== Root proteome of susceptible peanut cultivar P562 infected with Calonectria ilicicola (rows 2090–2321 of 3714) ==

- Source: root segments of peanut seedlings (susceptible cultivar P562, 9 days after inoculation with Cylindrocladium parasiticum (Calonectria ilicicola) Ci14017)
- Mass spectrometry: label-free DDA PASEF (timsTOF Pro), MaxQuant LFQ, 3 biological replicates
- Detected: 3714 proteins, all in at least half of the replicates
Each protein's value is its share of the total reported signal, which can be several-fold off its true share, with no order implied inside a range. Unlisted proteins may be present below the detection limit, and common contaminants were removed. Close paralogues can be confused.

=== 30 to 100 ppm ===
eIF(iso)4E (Eukaryotic translation initiation factor isoform 4E); RYQ80537.1 (peroxidase 10); RYQ81118.1 (L-ascorbate peroxidase 3, peroxisomal-like isoform X1); RYQ81265.1 (plant intracellular Ras-group-related LRR protein 4-like); RYQ81402.1 (probable methyltransferase PMT20); RYQ81549.1 (mitochondrial carnitine/acylcarnitine carrier-like protein); RYQ81856.1 (mannosyl-oligosaccharide 1,2-alpha-mannosidase MNS3); RYQ81908.1 (putative hydrolase C777.06c); RYQ82081.1 (nudix hydrolase 19, chloroplastic); RYQ82223.1 (proline iminopeptidase); RYQ82402.1 (secretory carrier-associated membrane protein-like isoform X1); RYQ82540.1 (probable leucine-rich repeat receptor-like protein kinase At5g49770); RYQ83501.1 (probable mannitol dehydrogenase); RYQ83603.1 (biotin carboxyl carrier protein of acetyl-CoA carboxylase-like); RYQ85621.1 (UDP-glycosyltransferase 89B1); RYQ85910.1 (cystathionine gamma-synthase 1, chloroplastic-like); RYQ86034.1 (UDP-glycosyltransferase 83A1-like); RYQ86039.1 (UDP-glycosyltransferase 83A1-like).
RYQ87008.1 (endoglucanase 9); RYQ87040.1 (protein FAM136A-like); RYQ87148.1 (3-oxoacyl-[acyl-carrier-protein] synthase 3 A, chloroplastic-like); RYQ89146.1 (auxin-binding protein ABP20-like); RYQ89275.1 (vacuolar protein sorting-associated protein 51 homolog); RYQ91357.1 (N-terminal kinase-like protein); RYQ91362.1 (ubiquitin carboxyl-terminal hydrolase 2-like); RYQ91910.1 (protein SIEVE ELEMENT OCCLUSION B-like); RYQ92094.1 (LOW QUALITY PROTEIN: asparagine synthetase [glutamine-hydrolyzing] 2-like); RYQ92372.1 (protein BTR1); RYQ92382.1 (coatomer subunit alpha-1-like); RYQ92718.1 (galactose-binding lectin); RYQ93197.1 (2-isopropylmalate synthase 2, chloroplastic-like); RYQ93251.1 (nitrilase-like protein 2); RYQ93292.1 (beta-hexosaminidase 1-like); RYQ93351.1 (DNA-damage-repair/toleration protein DRT100); RYQ94215.1 (CLPTM1-like membrane protein cnrB); RYQ94510.1 (NADH dehydrogenase [ubiquinone] iron-sulfur protein 4, mitochondrial-like).
RYQ95043.1 (prefoldin subunit 1); RYQ96246.1 (1-aminocyclopropane-1-carboxylate oxidase homolog 1-like); RYQ96294.1 (protein SRG1-like); RYQ96402.1 (probable leucine-rich repeat receptor-like serine/threonine-protein kinase At3g14840); RYQ97311.1 (exocyst complex component SEC10); RYQ98357.1 (serine/threonine protein phosphatase 2A 55 kDa regulatory subunit B beta isoform-like isoform X2); RYQ99792.1 (serine/threonine-protein phosphatase PP1 isozyme 4); RYR00577.1 (small nuclear ribonucleoprotein-associated proteins B and B-like); RYR00671.1 (serine acetyltransferase 1, chloroplastic); RYR01026.1 (cytochrome P450 94A1-like); RYR01895.1 (short-chain dehydrogenase reductase 3b-like); RYR01904.1 (short-chain dehydrogenase reductase 3b-like); RYR02208.1 (ATP-dependent Clp protease proteolytic subunit-related protein 3, chloroplastic); RYR02408.1 (probable aldo-keto reductase 1); RYR03874.1 (protein CIA1); RYR05866.1 (3-hydroxyisobutyryl-CoA hydrolase-like protein 2, mitochondrial); RYR06838.1 (ATP-dependent Clp protease ATP-binding subunit CLPT1, chloroplastic-like); RYR06923.1 (extradiol ring-cleavage dioxygenase-like).
RYR07105.1 (elongation factor Ts, mitochondrial); RYR07152.1 (LOW QUALITY PROTEIN: golgin candidate 6); RYR07244.1 (signal recognition particle 54 kDa protein 2-like); RYR07401.1 (NADP-dependent malic enzyme); RYR07820.1 (beta-glucosidase 44-like); RYR08354.1 (homoserine dehydrogenase isoform X1); RYR09863.1 (spermidine synthase); RYR10125.1 (2-hydroxyisoflavanone dehydratase-like); RYR10156.1 (lactoylglutathione lyase); RYR10275.1 (chalcone synthase 6-like); RYR11882.1 (stem-specific protein TSJT1-like); RYR12204.1 (probable leucine-rich repeat receptor-like protein kinase At5g49770); RYR13394.1 (vacuolar-sorting receptor 6); RYR14215.1 (phytanoyl-CoA dioxygenase); RYR14255.1 (SEC12-like protein 2); RYR16355.1 (thioredoxin H2); RYR16609.1 (pentatricopeptide repeat-containing protein At2g20710, mitochondrial-like); RYR17016.1 (mannosyl-oligosaccharide glucosidase GCS1).
RYR17131.1 (putative clathrin assembly protein At2g01600); RYR17209.1 (protein NRT1/ PTR FAMILY 8.3-like); RYR17764.1 (alpha,alpha-trehalose-phosphate synthase); RYR18181.1 (AP-1 complex subunit mu-2); RYR18351.1 (centromere protein V); RYR18430.1 (tropinone reductase homolog At5g06060); RYR19047.1 (E3 ubiquitin-protein ligase RGLG1-like); RYR19805.1 (xaa-Pro dipeptidase); RYR19918.1 (heparanase-like protein 3); RYR20146.1 (peroxiredoxin Q, chloroplastic-like); RYR20246.1 (protein STRICTOSIDINE SYNTHASE-LIKE 4-like isoform X1); RYR20725.1 (3-hydroxyisobutyryl-CoA hydrolase-like protein 3, mitochondrial isoform X1); RYR20954.1 (3-hydroxybutyryl-CoA dehydrogenase); RYR21025.1 (phosphatase IMPL1, chloroplastic isoform X1); RYR22199.1 (putative amidase C869.01); RYR22765.1 (bifunctional dihydrofolate reductase-thymidylate synthase-like); RYR23072.1 (proteasome-associated protein ECM29 homolog); RYR23606.1 (serine/threonine-protein phosphatase PP2A catalytic subunit).
RYR23611.1 (translation initiation factor eIF-2B subunit gamma); RYR23926.1 (reticulon-like protein B1); RYR24037.1 (LOW QUALITY PROTEIN: protein ABHD11); RYR26535.1 (aldo-keto reductase family 4 member C9-like); RYR26677.1 (tubulin beta-2 chain); RYR27039.1 (PRA1 family protein B4); RYR27391.1 (CTP synthase); RYR28099.1 (glycerophosphodiester phosphodiesterase GDPDL4); RYR29188.1 (ATP-dependent Clp protease proteolytic subunit-related protein 4, chloroplastic); RYR29595.1 (FAM10 family protein At4g22670); RYR30247.1 (plasma membrane ATPase 4-like); RYR30385.1 (serine carboxypeptidase II-2 isoform X1); RYR30404.1 (nucleoid-associated protein At4g30620, chloroplastic-like); RYR30739.1 (probable prefoldin subunit 3); RYR30765.1 (probable bifunctional TENA-E protein); RYR30854.1 (bifunctional epoxide hydrolase 2-like); RYR31565.1 ((DL)-glycerol-3-phosphatase 2-like isoform X1); RYR32717.1 (E3 ubiquitin-protein ligase RGLG2-like isoform X2).
RYR33059.1 (vesicle transport v-SNARE 13-like); RYR33239.1 (alpha-mannosidase 2); RYR33519.1 (coiled-coil domain-containing protein 25); RYR33544.1 (tocopherol cyclase, chloroplastic); RYR33689.1 (probable protein phosphatase 2C 59 isoform X2); RYR33865.1 (aldehyde dehydrogenase family 2 member C4-like); RYR34169.1 (nascent polypeptide-associated complex subunit alpha-like protein 2); RYR36338.1 (peroxisomal (S)-2-hydroxy-acid oxidase-like); RYR36635.1 (ras-related protein Rab7); RYR36700.1 (thioredoxin-like protein slr0233 isoform X1); RYR36775.1 (PTI1-like tyrosine-protein kinase 3); RYR37078.1 (cytochrome P450 CYP73A100-like); RYR37227.1 (probable splicing factor 3A subunit 1); RYR37266.1 (UDP-glycosyltransferase 84B1-like); RYR37964.1 (probable glutathione S-transferase); RYR38267.1 (protein SIEVE ELEMENT OCCLUSION B-like); RYR38706.1 (plant UBX domain-containing protein 10); RYR39570.1 (probable polygalacturonase).
RYR40070.1 (glycerol kinase); RYR40316.1 (seed linoleate 9S-lipoxygenase-3-like); RYR40777.1 (pyridoxal 5-phosphate synthase-like subunit PDX1.2); RYR40847.1 (isoflavone 7-O-methyltransferase-like); RYR40878.1 (ADP,ATP carrier protein 1, chloroplastic-like); RYR40979.1 (probable protein phosphatase 2C 60); RYR42030.1 (phosphoribosylaminoimidazole-succinocarboxamide synthase, chloroplastic-like); RYR42045.1 (GEM-like protein 1); RYR42298.1 (vacuolar-processing enzyme-like); RYR42585.1 (electron transfer flavoprotein-ubiquinone oxidoreductase, mitochondrial); RYR42774.1 (glutelin type-B 5-like); RYR42807.1 (probable trans-2-enoyl-CoA reductase, mitochondrial); RYR43728.1 (G-type lectin S-receptor-like serine/threonine-protein kinase At4g27290); RYR44264.1 (SUMO-activating enzyme subunit 2); RYR44666.1 (non-lysosomal glucosylceramidase); RYR44674.1 (ultraviolet-B receptor UVR8); RYR44949.1 (CBS domain-containing protein CBSCBSPB1); RYR45154.1 (nudix hydrolase 2-like isoform X2).
RYR45429.1 (adenylyltransferase and sulfurtransferase MOCS3); RYR45540.1 (ubiquinone biosynthesis O-methyltransferase, mitochondrial); RYR46017.1 (protein EARLY RESPONSIVE TO DEHYDRATION 15-like); RYR46018.1 (arogenate dehydrogenase 1, chloroplastic-like); RYR46283.1 (cucumisin-like); RYR46344.1 (NADH dehydrogenase [ubiquinone] 1 beta subcomplex subunit 7-like); RYR48287.1 (ubiquitin-NEDD8-like protein RUB2); RYR48348.1 (allene oxide synthase-like); RYR49774.1 (glycine-rich RNA-binding protein-like); RYR50063.1 (probable pre-mRNA-splicing factor ATP-dependent RNA helicase DEAH2); RYR50287.1 (probable prefoldin subunit 2); RYR51146.1 (ribonuclease P protein subunit p25-like protein); RYR52180.1 (dnaJ protein ERDJ3B-like); RYR52468.1 (respiratory burst oxidase homolog protein B); RYR52505.1 (signal peptidase complex subunit 3B); RYR52639.1 (ankyrin homolog); RYR53297.1 (TLD domain-containing protein 1); RYR53574.1 (nuclear-pore anchor).
RYR53784.1 (hydroxyisourate hydrolase-like isoform X1); RYR53856.1 (U5 small nuclear ribonucleoprotein 40 kDa protein); RYR53963.1 (importin-5-like); RYR54558.1 (peptidyl-prolyl cis-trans isomerase E); RYR54748.1 (hydroquinone glucosyltransferase-like); RYR54808.1 (UPF0051 protein ABCI8, chloroplastic); RYR55258.1 (trafficking protein particle complex II-specific subunit 120 homolog); RYR55356.1 (NAD(P)H-dependent 6-deoxychalcone synthase-like); RYR55945.1 (riboflavin biosynthesis protein PYRD, chloroplastic-like); RYR56039.1 (protein FAM188A); RYR56609.1 (ABC transporter A family member 2-like); RYR56685.1 (mannose-1-phosphate guanyltransferase alpha-B-like); RYR57157.1 (eukaryotic peptide chain release factor GTP-binding subunit-like); RYR57290.1 (40S ribosomal protein S7-like); RYR57925.1 (eukaryotic translation initiation factor 3 subunit J-like isoform X2); RYR57954.1 (miraculin-like); RYR58009.1 (alcohol dehydrogenase-like 6); RYR58888.1 (porphobilinogen deaminase, chloroplastic-like).
RYR59306.1 (copper methylamine oxidase-like); RYR59319.1 (ribose-phosphate pyrophosphokinase 4-like); RYR59453.1 (LOW QUALITY PROTEIN: threonine--tRNA ligase, mitochondrial 1-like); RYR60537.1 (probable mitochondrial saccharopine dehydrogenase-like oxidoreductase At5g39410); RYR60739.1 (COP9 signalosome complex subunit 7 isoform X2); RYR60756.1 (ras-related protein RABD2a-like isoform X1); RYR60868.1 (acyl carrier protein 1, mitochondrial); RYR61018.1 (probable polygalacturonase); RYR61878.1 (protein SCO1 homolog 1, mitochondrial); RYR62608.1 (glucosidase 2 subunit beta); RYR62893.1 (haloacid dehalogenase-like hydrolase domain-containing protein 3); RYR63815.1 (LOW QUALITY PROTEIN: heat shock 70 kDa protein 17-like); RYR63829.1 (mitochondrial import inner membrane translocase subunit Tim13); RYR63833.1 (methionine aminopeptidase 2B); RYR64268.1 (aspartate carbamoyltransferase 3, chloroplastic-like); RYR64303.1 (inactive tetrahydrocannabinolic acid synthase-like); RYR64474.1 (probable protein phosphatase 2C 9 isoform X1); RYR64644.1 (LETM1 and EF-hand domain-containing protein 1, mitochondrial-like).
RYR66109.1 (RNA-binding protein 39); RYR66557.1 (glutamate--cysteine ligase, chloroplastic); RYR66594.1 (BTB/POZ domain-containing protein At5g41330); RYR67445.1 (cinnamoyl-CoA reductase 1-like); RYR68072.1 (mitochondrial-processing peptidase subunit alpha-like); RYR68623.1 (phosphoenolpyruvate carboxylase-like); RYR70009.1 (phenylalanine--tRNA ligase alpha subunit, cytoplasmic); RYR70492.1 (protein argonaute 5 isoform X2); RYR70565.1 (protein transport protein sec24); RYR70680.1 (probable pectinesterase/pectinesterase inhibitor 41); RYR71353.1 (alpha carbonic anhydrase 1, chloroplastic-like); RYR71535.1 (soluble inorganic pyrophosphatase 6, chloroplastic-like); RYR71723.1 (sm-like protein LSM4); RYR71726.1 (thiamine pyrophosphokinase 1-like); RYR72806.1 (putative lipid-transfer protein DIR1); RYR73170.1 (vesicle-associated membrane protein 722); RYR73749.1 (glutaredoxin-C5, chloroplastic); RYR74190.1 (2-methyl-6-phytyl-1,4-hydroquinone methyltransferase, chloroplastic).
RYR74708.1 (COP9 signalosome complex subunit 1-like); RYR75036.1 (hydroquinone glucosyltransferase-like); RYR75269.1 (probably inactive leucine-rich repeat receptor-like protein kinase At5g48380); RYR75640.1 (glycine-rich RNA-binding protein 3, mitochondrial); RYR75836.1 (GTP-binding nuclear protein Ran-3-like); RYR76153.1 (plant UBX domain-containing protein 4-like); RYR76180.1 (arogenate dehydratase/prephenate dehydratase 1, chloroplastic); RYR76200.1 (polyadenylate-binding protein RBP45); RYR76774.1 (transmembrane 9 superfamily member 11); RYR76807.1 (temperature-induced lipocalin-1-like); RYR77276.1 (ubiquinone biosynthesis protein COQ9-B, mitochondrial); RYR78162.1 (60S ribosomal protein L15-1); RYR78279.1 (60S ribosomal protein L37a); RYR78293.1 (serine/threonine-protein kinase SAPK3-like); RYR79366.1 (protein TIC 40, chloroplastic); RYR79637.1 (beta-glucosidase BoGH3B-like).